**HAUS augmin like complex subunit 6 (HAUS6), Sus scrofa [A0A5G2QNR3]**

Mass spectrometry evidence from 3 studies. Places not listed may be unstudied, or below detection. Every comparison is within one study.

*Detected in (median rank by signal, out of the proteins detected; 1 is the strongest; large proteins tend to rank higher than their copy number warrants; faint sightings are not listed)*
pancreatic ductal organoids — #3800 of 8300 (1 study)
anterior pituitary cells — #3600 of 6400 (1 study)
pancreas — #4200 of 6000 (1 study)